== Probable calcium-binding protein CML49 (CML49), Arabidopsis thaliana [Q8W4L0] ==

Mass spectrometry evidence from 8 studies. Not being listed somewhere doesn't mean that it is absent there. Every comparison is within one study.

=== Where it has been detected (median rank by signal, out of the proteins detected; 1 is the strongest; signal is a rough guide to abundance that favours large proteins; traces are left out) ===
- mature pollen	rank 2100 of 3700 (1 study)
- leaf	rank 2100 of 3700 (1 study)
- seedling	rank 2900 of 6100 (3 studies, 2800 to 3900)
- seed	rank 3300 of 7800 (1 study)

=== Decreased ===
- chs5 mutant vs Col-0 wild type, both mock-inoculated [axenic Arabidopsis thaliana seedlings grown in vitro for 24 days]: 5.9x (n=3)
- nitrogen starvation vs control with nitrogen [Arabidopsis thaliana Col-0 plants]: 4.7x (n=4)
- carbon starvation vs control with carbon, in atg5 knockout [Arabidopsis thaliana plants]: 2x (n=4)
- nitrogen starvation vs control with nitrogen, in atg5 knockout [Arabidopsis thaliana plants]: 2.7x (n=4)